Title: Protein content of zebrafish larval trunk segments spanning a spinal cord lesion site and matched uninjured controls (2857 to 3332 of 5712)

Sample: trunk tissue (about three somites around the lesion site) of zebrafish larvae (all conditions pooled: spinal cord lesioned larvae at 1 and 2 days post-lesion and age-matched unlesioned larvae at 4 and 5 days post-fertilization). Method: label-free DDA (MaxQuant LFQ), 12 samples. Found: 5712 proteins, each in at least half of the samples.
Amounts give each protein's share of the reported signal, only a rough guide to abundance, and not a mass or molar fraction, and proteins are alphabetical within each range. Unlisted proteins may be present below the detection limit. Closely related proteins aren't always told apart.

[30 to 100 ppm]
Gene	Description
A0A0G2KV14	NHL repeat containing 3
A0A0G2L9C0	Uncharacterized protein
A0A2R8RJ59	Uncharacterized protein
aarsd1	Alanyl-tRNA editing protein Aarsd1
abcd3a	ATP-binding cassette, sub-family D (ALD), member 3a
abcf2a	ATP-binding cassette, sub-family F (GCN20), member 2a
acbd7	Acyl-CoA-binding domain-containing 7
acin1b	Apoptotic chromatin condensation inducer 1b
acot13	Acyl-CoA thioesterase 13
acot9.1	Acyl-CoA thioesterase 9, tandem duplicate 1
acox1	Acyl-coenzyme A oxidase
acsbg2	Acyl-CoA synthetase bubblegum family member 2
adpgk	ADP-dependent glucokinase
afg3l1	Mitochondrial inner membrane m-AAA protease component AFG3L1
aldh16a1	Aldehyde dehydrogenase 16 family, member A1
ank1a	Ankyrin 1, erythrocytic a
aox3	Aldehyde oxidase 5
ap3b1a	Adaptor-related protein complex 3 subunit beta 1a
arf4a	ADP-ribosylation factor 4a
arhgap17b	Rho GTPase-activating protein 17b
armc8	Armadillo repeat-containing protein 8
arrb2b	Arrb2b protein
arvcfb	ARVCF delta catenin family member b
asl	Argininosuccinate lyase
atp6v0a1a	V-type proton ATPase subunit a
bckdhb	Branched chain keto acid dehydrogenase E1 subunit beta
bphl	Biphenyl hydrolase like
BX248510.1	Large ribosomal subunit protein mL49
c3b.2	Complement component c3b, tandem duplicate 2
cald1b	Caldesmon 1b
capn1a	Calpain 1, (mu/I) large subunit a
ccdc6a	Ccdc6a protein
cdk12	Cyclin-dependent kinase 12
CH211-31O18.2-001	Novel protein
chad	Chondroadherin
chmp4b	Charged multivesicular body protein 4b
chmp5	Charged multivesicular body protein 5
chp1	Calcineurin-like EF-hand protein 1
chrnb1	Cholinergic receptor, nicotinic, beta 1 (muscle)
chtopa	Chromatin target of PRMT1a
clasp1a	Cytoplasmic linker-associated protein 1a
clic2	Chloride intracellular channel protein
clint1a	Clathrin interactor 1
clta	Clathrin light chain
cnpy1	Protein canopy-1
cnpy4	Protein canopy 4
coasy	CoA synthase
coq10b	Coenzyme Q-binding protein COQ10 homolog B, mitochondrial
coq8b	Atypical kinase COQ8B, mitochondrial
cox20	Cytochrome c oxidase assembly protein COX20, mitochondrial
cpsf2	Cleavage and polyadenylation specificity factor subunit 2
cryz	Crystallin, zeta (quinone reductase)
ctsc	Cathepsin C
cul5a	Cullin 5a
cyp20a1	Cytochrome P450, family 20, subfamily A, polypeptide 1
dad1	Dolichyl-diphosphooligosaccharide--protein glycosyltransferase subunit DAD1
dap3	Death-associated protein 3
dbn1	Drebrin 1
ddx23	DEAD (Asp-Glu-Ala-Asp) box polypeptide 23
dhodh	Dihydroorotate dehydrogenase (quinone), mitochondrial
dhx15	DEAH (Asp-Glu-Ala-His) box helicase 15
DKEY-90G20.1	Keratin 99
dnajb6b	DnaJ heat shock protein family (Hsp40) member B6b
dnajc9	DnaJ (Hsp40) homolog, subfamily C, member 9
dock6	Dedicator of cytokinesis 6
dut	Deoxyuridine 5-triphosphate nucleotidohydrolase
dync1li1	Dynein light intermediate chain
dysf	Dysferlin
edc4	Enhancer of mRNA-decapping protein 4
efl1	Elongation factor-like GTPase 1
eif2b4	Eukaryotic translation initiation factor 2B, subunit 4 delta
eif4ba	Eukaryotic translation initiation factor 4Ba
eif4ea	Eukaryotic translation initiation factor 4E-1A
eif4g2a	Eukaryotic translation initiation factor 4, gamma 2a
eif4g3b	Eukaryotic translation initiation factor 4 gamma, 3b
emc10	ER membrane protein complex subunit 10
enoph1	Enolase-phosphatase E1
entpd3	Ectonucleoside triphosphate diphosphohydrolase 3
esf1	ESF1, nucleolar pre-rRNA-processing protein, homolog (S. cerevisiae)
evla	Enah/Vasp-like a
exoc7	Exocyst complex component 7
fahd1	Fumarylacetoacetate hydrolase domain-containing 1
fahd2a	Fumarylacetoacetate hydrolase domain-containing 2A
fbn2b	Fibrillin 2b
fermt1	Fermitin family member 1
fkbp10b	Peptidylprolyl isomerase
foxk1	Forkhead box K1
galc	Galactocerebrosidase
glod4	Glyoxalase domain-containing 4
glod5	Glyoxalase domain-containing protein 5
glyctk	Glycerate kinase
gna11a	Gna11 protein
gnai1	Guanine nucleotide-binding protein (G protein), alpha-inhibiting activity polypeptide 1
golga2	Golgin subfamily A member 2
golga7	Golgin A7
gpr108	G protein-coupled receptor 108
gtf2f1	Transcription initiation factor IIF subunit alpha
gtf2f2a	General transcription factor IIF subunit 2
hnrnph3	Heterogeneous nuclear ribonucleoprotein H3 (2H9)
hnrnpua	Heterogeneous nuclear ribonucleoprotein Ua
hspa12a	Heat shock protein 12A
hspb8	Heat shock protein b8
impdh2	Inosine-5'-monophosphate dehydrogenase 2
iscub	Iron-sulfur cluster assembly enzyme b
itga3b	Integrin, alpha 3b
kri1	Protein KRI1 homolog
lama1	Laminin, alpha 1
larp1	La ribonucleoprotein 1, translational regulator
lbr	Lamin B receptor
lgals9l3	Galectin
limch1a	LIM and calponin homology domains 1a
limd1a	Uncharacterized protein
LOC100331227	ATP-binding cassette, sub-family F (GCN20), member 3
LOC100537244	Myosin regulatory light chain 2a
LOC101882839	Cadherin 27
LOC101886527	Phenylalanyl-tRNA synthetase 2, mitochondrial
LOC557979	Aminoadipate aminotransferase
LOC570492	Kelch-like family member 43
luc7l	LUC7-like (S. cerevisiae)
macrod2	Mono-ADP ribosylhydrolase 2
mag	Myelin-associated glycoprotein
mao	Amine oxidase [flavin-containing]
mapk12	Mitogen-activated protein kinase 12
mapre2	Microtubule-associated protein, RP/EB family, member 2
mbnl2	Muscleblind-like protein 2 isoform B
mcamb	Melanoma cell adhesion molecule b
me1	Malic enzyme
mfap1	Microfibril-associated protein 1
mon2	MON2 homolog, regulator of endosome-to-Golgi-trafficking
mpp6a	Membrane protein, palmitoylated 6a (MAGUK p55 subfamily member 6)
mrpl15	Large ribosomal subunit protein uL15m
mrpl20	Mitochondrial ribosomal protein L20
mrpl3	Mitochondrial ribosomal protein L3
mrpl43	Mitochondrial ribosomal protein L43
mrps15	Small ribosomal subunit protein uS15m
mrps17	Mitochondrial ribosomal protein S17
mrps23	Mitochondrial ribosomal protein S23
mrps31	Mitochondrial ribosomal protein S31
mrps7	Small ribosomal subunit protein uS7m
mrto4	Ribosome assembly factor mrt4
napba	N-ethylmaleimide-sensitive factor attachment protein, beta a
nat14	Probable N-acetyltransferase 14
ncapd3	Condensin-2 complex subunit D3
ndufb7	NADH:ubiquinone oxidoreductase subunit B7
nfu1	NFU1 iron-sulfur cluster scaffold homolog (S. cerevisiae)
nrd1a	Nardilysin a (N-arginine dibasic convertase)
nt5c3	Cytosolic 5'-nucleotidase 3
nup205	Nucleoporin 205
nup214	Nucleoporin 214
obsl1b	Obscurin-like cytoskeletal adaptor 1b
ogal	O-GlcNAcase-like
optn	Optineurin
p4ha2	Procollagen-proline, 2-oxoglutarate 4-dioxygenase (proline 4-hydroxylase), alpha polypeptide 2
pbx4	Pbx4 homeodomain protein
pdp1	Pyruvate dehyrogenase phosphatase catalytic subunit 1
pes	Pescadillo
pgpep1	Pyroglutamyl-peptidase I
phf5a	PHD finger protein 5A
phkb	Phosphorylase b kinase regulatory subunit
pi4kb	Phosphatidylinositol 4-kinase beta
pip4k2c	Phosphatidylinositol 5-phosphate 4-kinase type-2 gamma
plod2	Procollagen lysine 2-oxoglutarate 5-dioxygenase 2a isoform
plxnb2a	Plexin b2a
pmm2	Phosphomannomutase
pnpla7b	Patatin-like phospholipase domain-containing 7b
ppdpfb	Pancreatic progenitor cell differentiation and proliferation factor B
ppih	Peptidyl-prolyl cis-trans isomerase
ppm1bb	PPM-type phosphatase domain-containing protein
ppp2r5d	Protein phosphatase 2, regulatory subunit B, delta
ppp4r2a	Serine/threonine-protein phosphatase 4 regulatory subunit 2-A
ppp6c	Serine/threonine-protein phosphatase
prkaa1	Non-specific serine/threonine protein kinase
prpf18	Pre-mRNA-splicing factor 18
prpf40a	PRP40 pre-mRNA processing factor 40 homolog A (Yeast)
prpf6	PRP6 pre-mRNA-processing factor 6 homolog (S. cerevisiae)
psmc1b	Proteasome (Prosome, macropain) 26S subunit, ATPase, 1b
psmd5	Proteasome 26S subunit, non-ATPase 5
ptges3l	Si:ch211-131k2.3
ptgs1	Prostaglandin-endoperoxide synthase 1
pvrl2l	PVR cell adhesion molecule-related 2-like
pwp1	PWP1 homolog (S. cerevisiae)
pyroxd2	Pyridine nucleotide-disulphide oxidoreductase domain 2
rab35b	RAB35, member RAS oncogene family b
rab6a	RAB6A, member RAS oncogene family
rab8a	RAB8A, member RAS oncogene family
rbp7b	Retinol-binding protein 7b, cellular
rer1	Protein RER1
retsat	All-trans-retinol 13,14-reductase
rfc1	Replication factor C subunit 1
rfc4	Replication factor C (activator 1) 4
rpe65b	All-trans-retinyl ester 13-cis isomerohydrolase
sap18	Histone deacetylase complex subunit SAP18
sat2a	Spermidine/spermine N1-acetyltransferase family member 2a
scaf4a	SR-related CTD-associated factor 4a
scamp1	Secretory carrier-associated membrane protein
sdf2l1	Stromal cell-derived factor 2-like 1
sept4b	Septin-type G domain-containing protein
sept7b	Septin 7b
serpinh2	Serine (or cysteine) peptidase inhibitor, clade H, member 2
setd3	Actin-histidine N-methyltransferase
sf3a3	Splicing factor 3a, subunit 3
sf3b6	Splicing factor 3B
sfxn1	Sidoreflexin
sh3pxd2b	SH3 and PX domains 2B
si:ch211-217a12.1	alanine transaminase
si:ch211-218c6.8	Si:ch211-218c6.8
si:ch73-234b20.5	
si:ch73-23l24.1	Si:ch73-23l24.1
si:dkey-165n16.1	Sulfurtransferase
si:dkey-21e2.16	Si:dkey-21e2.16
si:dkey-228a15.1	Si:dkey-228a15.1
si:dkeyp-80c12.10	ATP synthase membrane subunit DAPIT
si:zfos-1404b8.2	Fatty acid amide hydrolase
slc27a4	Solute carrier family 27 member 4
slc2a11b	Si:ch211-207k7.1 protein
slc35c2	Solute carrier family 35 member C2
slc6a9	Transporter
slc8a3	Solute carrier family 8 member 3
sltm	SAFB-like, transcription modulator
smpx	Small muscle protein X-linked
smx5	U6 snRNA-associated Sm-like protein LSm2
snap91b	Synaptosome-associated protein 91b
snrpd3l	Small nuclear ribonucleoprotein Sm D3
snx12	Sorting nexin 12
snx5	Sorting nexin
sord	Sorbitol dehydrogenase
sptlc1	Serine palmitoyltransferase, long chain base subunit 1
srprb	SRP receptor subunit beta
stat3	Signal transducer and activator of transcription
stk38a	Non-specific serine/threonine protein kinase
stx18	Syntaxin-18
tegt	Testis-enhanced gene transcript (BAX inhibitor 1)
tfcp2	Transcription factor CP2
thoc5	THO complex subunit 5 homolog
tjp2a	Tight junction protein 2a (zona occludens 2)
tmed7	Transmembrane p24-trafficking protein 7
tmem14c	Transmembrane protein 14C
tmem65	Transmembrane protein 65
tmx2b	Thioredoxin-related transmembrane protein 2-B
tpbgb	Trophoblast glycoprotein b
trim63b	Tripartite motif-containing 63b
txnl4a	Thioredoxin-like protein
uevld	Ubiquitin-conjugating enzyme E2 variant 3
ufc1	Ubiquitin-fold modifier-conjugating enzyme 1
uqcc4	Protein CCSMST1-like
vps13a	Vacuolar protein sorting 13 homolog A
vps28	Vacuolar protein sorting-associated protein 28 homolog
vrk1	Serine/threonine-protein kinase VRK1
wdr12	Ribosome biogenesis protein wdr12
yod1	Ubiquitin thioesterase OTU1
zgc:110319	NFU1 iron-sulfur cluster scaffold homolog, mitochondrial
zgc:162544	Sulfurtransferase
zgc:55891	V-type proton ATPase subunit a
zgc:77077	15-hydroxyprostaglandin dehydrogenase [NAD(+)]
zgc:77816	Deoxyribonuclease
zgc:92360	Uncharacterized protein LOC436988
znrd2	Protein ZNRD2

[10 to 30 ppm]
Gene	Description
A0A0G2KKE8	SH3 domain-containing protein
A0A2R8Q3A2	Purkinje cell protein 4
A0A2R8Q7Q0	Laminin_I domain-containing protein
abcb5	ABC transporter B family member 5
abcb7	Iron-sulfur clusters transporter ABCB7, mitochondrial
abhd10a	Abhydrolase domain-containing 10a
adhfe1	Alcohol dehydrogenase iron-containing 1
agxta	Serine--pyruvate aminotransferase
aldh3a2a	Aldehyde dehydrogenase
ank2b	Ankyrin 2b, neuronal
apoa4a	Apolipoprotein A-IV a
arb2a	Cotranscriptional regulator ARB2A homolog
arglu1a/arglu1b	Arginine and glutamate-rich protein 1-A
arid2	AT-rich interactive domain 2 (ARID, RFX-like)
arl6ip5b	PRA1 family protein
arl8ba	ADP-ribosylation factor-like protein 8B-A
atg3	Ubiquitin-like-conjugating enzyme ATG3
atp2a3	Calcium-transporting ATPase
atp2b1a	Calcium-transporting ATPase
atp5d	ATP synthase F1 subunit delta
bub3	BUB3 budding uninhibited by benzimidazoles 3-like protein
cahz	Carbonic anhydrase
capn1b	Calpain 1, (mu/I) large subunit b
cars	Cysteinyl-tRNA synthetase
ccdc25	Coiled-coil domain-containing protein 25
ccdc9	Coiled-coil domain-containing 9
cd151	Tetraspanin
chchd6b	MICOS complex subunit
chmp3	Charged multivesicular body protein 3
chrna1	Acetylcholine receptor subunit alpha
cmc1	COX assembly mitochondrial protein
cnot8	CCR4-NOT transcription complex, subunit 8
colec12	Collectin-12
coq6	Ubiquinone biosynthesis monooxygenase COQ6, mitochondrial
cpt1a	Carnitine palmitoyltransferase 1Aa (liver)
crybg2	Uncharacterized protein
csad	Csad protein
dbnla	Drebrin-like a
dctn4	Dynactin 4
ddx42	DEAD (Asp-Glu-Ala-Asp) box helicase 42
dhrs1	Dehydrogenase/reductase (SDR family) member 1
diablob	Diablo, IAP-binding mitochondrial protein b
dnajb1b	DnaJ heat shock protein family (Hsp40) member B1b
dnajc11	DnaJ (Hsp40) homolog, subfamily C, member 11a
dnttip2	Deoxynucleotidyltransferase, terminal,-interacting protein 2
dpm1	Dolichol-phosphate mannosyltransferase subunit 1
drap1	DR1-associated protein 1 (negative cofactor 2 alpha)
ebf1a	Transcription factor COE1-A
ece2b	Endothelin converting enzyme 2
eef1e1	Eukaryotic translation elongation factor 1 epsilon 1
eif4a2	Eukaryotic translation initiation factor 4A, isoform 2
emsy	BRCA2-interacting transcriptional repressor EMSY
eno1b	Enolase 1b, (alpha)
erbb2ip	Erbb2-interacting protein
esyt2a	Extended synaptotagmin-like protein 2a
f2	Coagulation factor II (thrombin)
fabp1b.1	Fatty acid binding protein 1-B.1
fam21c	WASH complex subunit 2C
fam3a	FAM3 metabolism-regulating-signaling molecule A
fam3c	Protein FAM3C
fam98a	Family with sequence similarity 98 member A
fech	Ferrochelatase
fen1	Flap endonuclease 1
flii	FLII actin-remodeling protein
ftr83	FinTRIM family, member 83
gclc	Glutamate-cysteine ligase, catalytic subunit
gna13b	Guanine nucleotide-binding protein (G protein), alpha 13b
grb2b	Growth factor receptor-bound protein 2
gspt1	G1 to S phase transition 1
gstz1	Glutathione S-transferase zeta 1
gtpbp1l	GTP-binding protein 1,-like
heatr1	HEAT repeat-containing protein 1
hk2	Hexokinase 2
hmcn2	Hemicentin 2
hrc	Histidine-rich calcium-binding protein
iah1	Isoamyl acetate-hydrolyzing esterase 1 homolog
irf2bp2a	Interferon regulatory factor 2-binding protein 2-A
itm2ba	Integral membrane protein 2Ba
kdm1a	Lysine-specific histone demethylase
kif15	Kinesin family member 15
kmo	Kynurenine 3-monooxygenase
kras	small monomeric GTPase
lman2	Lectin, mannose-binding 2
lman2lb	Lectin, mannose-binding 2-like b
LOC100007768	Mitochondrial ribosomal protein L52
LOC559603	Sulfhydryl oxidase
lsp1	Lymphocyte specific protein 1
lxn	Latexin
lyar	Ly1 antibody reactive homolog (mouse)
macf1a	Microtubule actin crosslinking factor 1a
man2a1	Alpha-mannosidase
map1aa	Microtubule-associated protein 1Aa
map2k4a	Mitogen-activated protein kinase kinase 4a
mapk1	Mitogen-activated protein kinase
mat2al	S-adenosylmethionine synthase
mdn1	Midasin
mia3	MIA SH3 domain ER export factor 3
mmgt1	ER membrane protein complex subunit 5
mphosph6	M-phase phosphoprotein 6
mpi	Mannose-6-phosphate isomerase
mrpl23	Large ribosomal subunit protein uL23m
mrpl28	Mitochondrial ribosomal protein L28
mrpl30	Mitochondrial ribosomal protein L30
mrps30	Mitochondrial ribosomal protein S30
mrps34	Mitochondrial ribosomal protein S34
msi2b	Musashi RNA-binding protein 2b
mvd	Diphosphomevalonate decarboxylase
myo5b	Myosin VB
naalad2	N-acetylated alpha-linked acidic dipeptidase 2
nadl1.2	L1 cell adhesion molecule, paralog a
naxd	ATP-dependent (S)-NAD(P)H-hydrate dehydratase
ngly1	Peptide-N(4)-(N-acetyl-beta-glucosaminyl)asparagine amidase
nipbla	Nipped-B-like protein A
nom1	Nucleolar protein with MIF4G domain 1
nradd	Neurotrophin receptor-associated death domain
nsfb	Vesicle-fusing ATPase
nudt14	Nudix (nucleoside diphosphate-linked moiety X)-type motif 14
nup210	Nucleoporin 210
nup50	Nucleoporin 50
nup98	Nucleoporin 98 and 96 precursor
oat	Ornithine aminotransferase
ogdhb	Oxoglutarate (alpha-ketoglutarate) dehydrogenase b (lipoamide)
optc	Opticin
pafah1b3	Platelet-activating factor acetylhydrolase, isoform Ib, gamma subunit
paip2b	Poly(A)-binding protein-interacting protein 2B
palm2	PALM2-AKAP2 fusion
pbdc1	Polysaccharide biosynthesis domain-containing 1
pcmt	Protein-L-isoaspartate(D-aspartate) O-methyltransferase
pcp4l1	Si:dkey-46i9.1
pcyox1	Prenylcysteine oxidase 1
pcyt1aa	Phosphate cytidylyltransferase 1, choline, alpha a
pdlim4	PDZ and LIM domain 4
phkg2	Phosphorylase kinase, gamma 2 (testis)
phldb1a	Pleckstrin homology-like domain, family B, member 1a
pin4	Peptidyl-prolyl cis-trans isomerase NIMA-interacting 4
plcd3a	1-phosphatidylinositol 4,5-bisphosphate phosphodiesterase delta-3-A
plxna1a	Plexin A1a
pnn	Pinin, desmosome-associated protein
polr2eb	Polymerase (RNA) II (DNA directed) polypeptide E
ppm1f	Protein phosphatase, Mg2+/Mn2+-dependent, 1F
ppp1r8b	Protein phosphatase 1, regulatory subunit 8b
ppp2r5ea	Serine/threonine protein phosphatase 2A regulatory subunit
ppp4cb	Serine/threonine-protein phosphatase 4 catalytic subunit B
prmt3	Protein arginine methyltransferase 3
prosc	Pyridoxal phosphate homeostasis protein
psma6b	Proteasome subunit alpha type
ptbp3	Polypyrimidine tract-binding protein 3
ptpn11a	Tyrosine-protein phosphatase non-receptor type
rab32a	RAB32a, member RAS oncogene family
rab3ab	RAB3A, member RAS oncogene family, b
rab5aa	RAB5A, member RAS oncogene family
rabgap1l	RAB GTPase-activating protein 1-like
rabggta	Rab geranylgeranyltransferase subunit alpha
rad23b	UV excision repair protein RAD23
rhag	Rh-associated glycoprotein
rhot1a	Mitochondrial Rho GTPase 1-A
rhot2	Mitochondrial Rho GTPase 2
riox1	Ribosomal oxygenase 1
rnls	Renalase, FAD-dependent amine oxidase
rpz5	Rapunzel 5
scamp3	Secretory carrier-associated membrane protein
sccpdhb	Saccharopine dehydrogenase b
scpep1	Carboxypeptidase
si:ch211-113g11.6	Si:ch211-113g11.6
si:ch211-183d21.1	Si:ch211-183d21.1
si:ch211-270n8.1	Si:ch211-270n8.1
si:dkey-105h12.2	Si:dkey-105h12.2
si:dkey-112g5.12	Si:dkey-33c12.12
si:dkey-194j22.6	Myosin, light chain kinase 5
si:dkey-251i10.3	Si:dkey-251i10.3
si:dkey-69o16.5	Si:dkey-69o16.5
si:dkeyp-57f11.2	Supervillin c
skiv2l2	Mtr4 exosome RNA helicase
slc1a3a	Amino acid transporter
slc44a1a	Solute carrier family 44 member 1a
smarcb1a	SWI/SNF-related matrix-associated actin-dependent regulator of chromatin subfamily B member 1
snrpb2	Small nuclear ribonucleoprotein polypeptide B2
snx4	Sorting nexin 4
sptbn5	Spectrin, beta, non-erythrocytic 5
src	Proto-oncogene tyrosine-protein kinase Src
srp9	Signal recognition particle 9 kDa protein
srpr	SRP receptor subunit alpha
srrm2	Serine/arginine repetitive matrix 2
sult2st2	Sulfotransferase
sun1	Sad1 and UNC84 domain-containing 1
taok1b	TAO kinase 1b
tbc1d4	TBC1 domain family, member 4
tbrg4	Transforming growth factor beta regulator 4
tcn2	Transcobalamin II
tia1	Cytotoxic granule-associated RNA binding protein 1
timm8a	Mitochondrial import inner membrane translocase subunit Tim8 A
tm9sf2	Transmembrane 9 superfamily member
tmtc3	Transmembrane O-mannosyltransferase targeting cadherins 3
tmx4	Thioredoxin-related transmembrane protein 4
tomm22	Tomm22 protein
tpd52l1	Tpd52-like 1
tpm4b	Tropomyosin 4b
trim55a	Tripartite motif-containing 55a
tsfm	Elongation factor Ts, mitochondrial
twf1b	Twf1b protein
tyrp1a	Tyrosinase-related protein 1a
uba5	Ubiquitin-like modifier-activating enzyme 5
usp13	Ubiquitin carboxyl-terminal hydrolase 13
vps26b	Vacuolar protein sorting-associated protein 26B
wbp11	WW domain-binding protein 11
wbp2nl	WBP2 N-terminal-like
wdfy3	WD repeat and FYVE domain-containing 3
wdr26	WD repeat-containing protein 26
wdr43	WD repeat domain 43
wls	Wnt ligand secretion mediator
wu:fi17d03	Uncharacterized protein isoform X2
xab2	Similar to Xab2 protein
zgc:101040	arylamine N-acetyltransferase
zgc:162634	
zgc:174917	Uncharacterized protein LOC565650
zgc:194398	
zgc:65873	UPF0690 protein C1orf52 homolog
zgc:85932	Uncharacterized protein isoform X1
zmpste24	CAAX prenyl protease